## TRABD – TraB domain-containing protein in Homo sapiens (entries 1 to 204 of 408)

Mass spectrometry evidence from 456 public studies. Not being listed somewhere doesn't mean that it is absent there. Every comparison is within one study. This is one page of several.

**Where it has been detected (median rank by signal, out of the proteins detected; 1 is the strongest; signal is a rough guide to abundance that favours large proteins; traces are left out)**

intermediate monocytes | no. 340 of 4100 (1 study)
small airway | no. 490 of 2600 (1 study)
MUTZ-3 cells | no. 740 of 4200 (1 study)
OV231 cells | no. 1100 of 7200 (1 study)
PEO1 cells | no. 1100 of 6300 (1 study)
B-ALL cells | no. 720 of 1800 (1 study)
OMM2.3 cells | no. 1100 of 3300 (1 study)
NCI-H929 cells | no. 1700 of 8500 (1 study)
SK-MEL-28 cells | no. 1600 of 7000 (2 studies)
CD8+ CAR-T cells | no. 1500 of 6400 (1 study)
CD4+ CAR-T cells | no. 1400 of 5100 (1 study)
JJN-3 cells | no. 1800 of 8400 (1 study)
epithelium overlying fibroblastic foci | no. 1000 of 2500 (1 study)
Flp-In T-REx 293 cells | no. 2100 of 8300 (1 study)
T cells | no. 1700 of 4800 (4 studies, 1600 to 2800)
CD4+ T cells | no. 2200 of 7700 (2 studies, 690 to 3600)
BE(2)-C cells | no. 2100 of 7400 (1 study)
transplanted colon organoids | no. 1700 of 4700 (1 study)
low-grade serous ovarian cancer cells | no. 1500 of 3400 (1 study)
A431 cells | no. 2300 of 7900 (3 studies, 1600 to 2400)
mature monocyte-derived dendritic cells (Homo sapiens with human herpesvirus 2) | no. 1600 of 3800 (1 study)
iPSC-derived macrophages | no. 2300 of 7200 (2 studies, 1900 to 2600)
MDA-MB-435 cells | no. 1200 of 2000 (1 study)
OV81.2 cells | no. 2400 of 7200 (1 study)
AML cells | no. 2100 of 5800 (2 studies, 1900 to 2300)
Huh7 cells (Homo sapiens with Severe acute respiratory syndrome coronavirus 2) | no. 2400 of 7600 (1 study)
bronchoalveolar lavage fluid | no. 1900 of 4600 (1 study)
Burkitt lymphoma tumor | no. 2000 of 4900 (1 study)
NUGC-4 cells | no. 1400 of 2300 (1 study)
1321N1 cells | no. 3000 of 11000 (1 study)
451Lu cells | no. 1800 of 4000 (1 study)
LS180 cells | no. 3100 of 11000 (1 study)
293T cells (Homo sapiens with Severe acute respiratory syndrome coronavirus 2) | no. 2600 of 7600 (1 study)
peripheral blood AML blasts | no. 2200 of 5500 (1 study)
293T cells | no. 2600 of 7600 (1 study)
T-REx-293 cells | no. 2800 of 8900 (1 study)
induced hepatocytes | no. 2300 of 5900 (1 study)
OCI-Ly1 cells | no. 2800 of 7900 (1 study)
H460 cells | no. 2500 of 6500 (1 study)
Ramos cells | no. 2500 of 6600 (3 studies, 1900 to 2800)
patient-derived tumoroids | no. 2600 of 6600 (1 study)
SU.86.86 cells | no. 2800 of 7900 (1 study)
HEK293 Flp-In cells | no. 2900 of 8400 (1 study)
keratinocytes | no. 2300 of 4900 (1 study)
low-density neutrophils | no. 1800 of 3200 (1 study)
RC-K8 cells | no. 2900 of 7800 (1 study)
induced pluripotent stem cells | no. 2900 of 7800 (13 studies, middle half 2900 to 3900)
SeAx cells | no. 2000 of 3500 (1 study)
MFM223 and MDA-MB-231 cells | no. 2800 of 6900 (1 study)
iPSC-derived microglia | no. 2800 of 6700 (2 studies)
QBI-293 cells | no. 2800 of 7000 (1 study)
trophoblast stem cells | no. 2500 of 5200 (2 studies, 2100 to 2800)
bladder cancer cell lines | no. 2400 of 4900 (1 study)
OE19 cells | no. 2000 of 3200 (1 study)
THP-1 cells | no. 2700 of 5900 (6 studies, 1800 to 3600)
neutrophils | no. 1900 of 3000 (1 study)
monocyte-derived mature dendritic cells (Homo sapiens with Human alphaherpesvirus 2) | no. 2200 of 3900 (1 study)
trophectoderm-like cells | no. 3300 of 8600 (1 study)
H1299 cells | no. 3000 of 7500 (2 studies, 2500 to 3600)
THP-1 macrophages | no. 2600 of 5500 (4 studies, 2100 to 3100)
SW1463 cells | no. 3300 of 8600 (1 study)
MEG-01 cells | no. 3000 of 7300 (2 studies, 2600 to 3400)
pancreas | no. 2800 of 6200 (3 studies, 2700 to 2900)
N/TERT-1 keratinocytes | no. 3000 of 6900 (1 study)
liver spheroids | no. 2800 of 5900 (1 study)
HMy2.C1R cells | no. 3200 of 7700 (1 study)
NCI-H1975 cells | no. 3200 of 7900 (1 study)
pancreatic cancer cells | no. 2800 of 5900 (2 studies, 1700 to 3900)
embryonic stem cells | no. 3200 of 8000 (4 studies, 2400 to 4300)
Jurkat cells | no. 3000 of 7000 (10 studies, middle half 2800 to 4100)
lymphoma cell lines | no. 3500 of 9100 (1 study)
microglia | no. 3100 of 7200 (1 study)
pancreatic stroma | no. 2700 of 5300 (1 study)
Merkel cell carcinoma xenograft tumor (Homo sapiens with Mus musculus) | no. 3900 of 11000 (1 study)
PSN1 cells | no. 3500 of 8900 (1 study)
mature monocyte-derived dendritic cells (Homo sapiens with human herpesvirus 1) | no. 2300 of 3800 (1 study)
SK-N-BE(2)-C cells | no. 2600 of 4700 (1 study)
K029A cells | no. 3100 of 6600 (1 study)
monocyte-derived macrophages | no. 2900 of 5700 (6 studies, 2100 to 3400)
MCF10A cells | no. 3300 of 7300 (4 studies, 3200 to 4900)
urothelial tumoroids | no. 2400 of 3800 (1 study)
A673 cells | no. 3000 of 5900 (2 studies, 2200 to 3700)
blood neutrophils | no. 2600 of 4400 (4 studies, 1500 to 2800)
renal proximal tubular epithelial cells (Homo sapiens with BK polyomavirus) | no. 3300 of 7500 (1 study)
OVCAR-3 cells | no. 3600 of 8700 (2 studies, 2300 to 4900)
fibroblasts (Homo sapiens with human cytomegalovirus) | no. 3200 of 6600 (1 study)
blood platelets | no. 2500 of 4100 (1 study)
HEK293T cells | no. 3200 of 6700 (18 studies, middle half 2900 to 4200)
urothelial cells (Homo sapiens with BK polyomavirus) | no. 3400 of 7500 (1 study)
exocrine pancreas | no. 3200 of 6700 (1 study)
HEK293 cells | no. 3400 of 7000 (33 studies, middle half 2500 to 4100)
renal proximal tubular epithelial cells | no. 3500 of 7500 (1 study)
bile duct | no. 2800 of 4600 (1 study)
MM.1S cells | no. 3100 of 5600 (6 studies, 2900 to 3700)
HT-1080 cells | no. 3800 of 8500 (2 studies, 3500 to 4000)
proximal tubular epithelial cells | no. 3300 of 6400 (1 study)
monocyte-derived mature dendritic cells (Homo sapiens with Human alphaherpesvirus 1) | no. 2600 of 3900 (1 study)
peripheral blood leukemia cells | no. 3100 of 5600 (3 studies, 2500 to 3700)
jejunal enteroids | no. 3400 of 6700 (1 study)
DAOY cells | no. 3500 of 7000 (1 study)
HAP1 cells | no. 3500 of 7200 (8 studies, middle half 3200 to 3900)
intestinal epithelial cell monolayers | no. 3100 of 5500 (1 study)
MDA-MB-231 cells | no. 4000 of 9300 (5 studies, 2100 to 6300)
EGI-1 cells | no. 3200 of 5800 (1 study)
HL-60 cells | no. 3100 of 5700 (3 studies, 3100 to 3300)
Ewing sarcoma xenograft tumors (Homo sapiens with Mus musculus) | no. 3100 of 5600 (1 study)
HFFF-TERT fibroblasts (Homo sapiens with human cytomegalovirus) | no. 3200 of 5800 (1 study)
neural stem cells | no. 3800 of 8400 (2 studies, 3700 to 4000)
monocyte-derived mature dendritic cells | no. 2600 of 3800 (1 study)
cultured cancer cells | no. 3800 of 8300 (1 study)
urothelial cells | no. 3600 of 7500 (1 study)
pluripotent stem cells | no. 3200 of 5600 (1 study)
prostate cancer cells | no. 4100 of 9600 (1 study)
KYSE-270 cells | no. 3800 of 8300 (1 study)
cancer cell lines | no. 3400 of 6600 (1 study)
SK-MEL-147 cells | no. 3800 of 8000 (1 study)
exocrine pancreas parenchyma | no. 3300 of 5900 (1 study)
OCI-AML3 cells | no. 3000 of 5100 (2 studies, 2300 to 3700)
SUM159PT cells | no. 3400 of 6400 (3 studies, 2900 to 3600)
RPMI-8226 cells | no. 3400 of 6200 (2 studies, 2900 to 3800)
D283 Med cells | no. 4200 of 9600 (1 study)
22Rv1 cells | no. 3400 of 6300 (4 studies, 1500 to 4500)
hepatocytes | no. 3100 of 5200 (1 study)
enteroids | no. 3400 of 6300 (1 study)
K562 cells | no. 3600 of 7200 (12 studies, middle half 3000 to 4200)
iPSC-derived cardioids | no. 2900 of 4600 (1 study)
MDA-MB-468 cells | no. 4000 of 8800 (2 studies, 3700 to 4400)
skin fibroblasts | no. 3700 of 7300 (2 studies, 3000 to 4400)
OCI-AML5 cells | no. 3300 of 5900 (1 study)
A549 cells | no. 3700 of 7300 (13 studies, middle half 3100 to 4500)
A549-ACE2 cells | no. 3500 of 6300 (1 study)
organotypic epidermis | no. 3600 of 6700 (1 study)
bone marrow plasma cells | no. 2800 of 3900 (1 study)
A549 cells (Homo sapiens with Influenza A virus) | no. 4100 of 8800 (2 studies, 3300 to 5000)
diffuse intrinsic pontine glioma cells | no. 2800 of 4100 (1 study)
leukemic stem/progenitor cells | no. 3900 of 7800 (1 study)
HepG2 cells | no. 3900 of 7700 (13 studies, middle half 3100 to 4400)
breast tumor | no. 3000 of 4600 (1 study)
A549-ACE2 cells (Homo sapiens with Severe acute respiratory syndrome coronavirus 2) | no. 3500 of 6300 (1 study)
RS4;11 cells | no. 3400 of 5800 (1 study)
granulosa cells | no. 3200 of 5200 (2 studies, 2500 to 3800)
prostate cancer organoids | no. 3700 of 7100 (1 study)
pancreatic tumor | no. 3900 of 7600 (1 study)
BLM cells | no. 3900 of 7700 (1 study)
LNCaP cells | no. 3700 of 6700 (3 studies, 3500 to 5000)
A549 cells (Homo sapiens with Human adenovirus C serotype 5) | no. 3400 of 5600 (1 study)
PLB-985 cells | no. 3500 of 5900 (1 study)
Kasumi-1 cells | no. 3500 of 5900 (1 study)
KM12C cells | no. 3700 of 6800 (1 study)
HCT116 cells | no. 4000 of 7800 (9 studies, middle half 3700 to 4900)
SK-N-BE(2) cells | no. 3900 of 7600 (1 study)
pelvis | no. 3300 of 5400 (1 study)
SW620 cells | no. 3700 of 6800 (3 studies, 2700 to 4800)
MIA PaCa-2 cells | no. 3500 of 6100 (6 studies, 1900 to 4100)
A1847 cells | no. 3000 of 4400 (1 study)
iPSC-derived astrocytes | no. 3300 of 5200 (1 study)
KM12SM cells | no. 3700 of 6700 (1 study)
Huh7 cells | no. 3900 of 7400 (9 studies, middle half 2400 to 4200)
UM-UC-3 cells | no. 3300 of 5200 (1 study)
SW480 cells | no. 3900 of 7400 (6 studies, 2400 to 4900)
fibroblasts | no. 3900 of 7200 (2 studies, 3100 to 4600)
NCI-H2030 cells | no. 3600 of 6200 (1 study)
LNCaP AI cells | no. 3800 of 6700 (1 study)
PL-21 cells | no. 3500 of 5700 (1 study)
primary hepatocytes | no. 3400 of 5400 (2 studies, 2900 to 3800)
LS174T cells | no. 3500 of 6000 (1 study)
cancer-associated fibroblasts | no. 3700 of 6400 (1 study)
RKO cells | no. 3900 of 7100 (4 studies, 3600 to 4100)
jejunal enterocytes | no. 3600 of 6200 (1 study)
EOL-1 cells | no. 3500 of 5900 (1 study)
mesenchymal stem cells | no. 3800 of 6800 (1 study)
peripheral blood mononuclear cells | no. 3700 of 6300 (3 studies, 2600 to 3800)
SKM-1 cells | no. 3600 of 6000 (1 study)
RD cells | no. 4100 of 7700 (2 studies, 2900 to 5200)
kidney tubules | no. 3300 of 5000 (1 study)
placenta barrier model | no. 3900 of 7000 (1 study)
SH-SY5Y cells | no. 4300 of 8400 (7 studies, 3000 to 5200)
AML blasts | no. 3600 of 5800 (2 studies, 2800 to 4400)
Hs 578T cells | no. 3600 of 5800 (1 study)
liver | no. 3600 of 5800 (6 studies, 2900 to 5400)
U2OS cells | no. 4100 of 7500 (8 studies, middle half 3100 to 4600)
kidney | no. 3800 of 6400 (1 study)
KM12L4a cells | no. 3600 of 5600 (1 study)
ML-2 cells | no. 3600 of 5800 (1 study)
SD-1 cells | no. 3600 of 5700 (1 study)
naive T cells | no. 3500 of 5400 (1 study)
kidney tubular epithelial cells | no. 4600 of 9200 (1 study)
Huh7 cells (Homo sapiens with MERS coronavirus) | no. 4000 of 6900 (1 study)
MCF7 cells | no. 4300 of 7900 (8 studies, middle half 3900 to 4700)
H441 cells | no. 4300 of 7700 (2 studies, 4000 to 4500)
AMO-1 cells | no. 3500 of 5300 (1 study)
lung adenocarcinoma cells | no. 4100 of 7100 (2 studies, 3200 to 5000)
TT cells | no. 4400 of 8100 (1 study)
WM239A cells | no. 4100 of 7200 (1 study)
OE33 cells | no. 3600 of 5500 (1 study)
colon goblet cells | no. 4000 of 6800 (1 study)
skull | no. 3500 of 5100 (1 study)
BT-20 cells | no. 4400 of 8100 (1 study)
A2780 cells | no. 4300 of 7600 (2 studies, 3500 to 5000)
skin tumor | no. 4000 of 6500 (1 study)
KG-1 cells | no. 3800 of 6000 (1 study)
iPSC-derived neurons | no. 4500 of 8200 (2 studies, 3300 to 5600)
LP-1 cells | no. 4500 of 8100 (1 study)
SIG-M5 cells | no. 3800 of 5800 (1 study)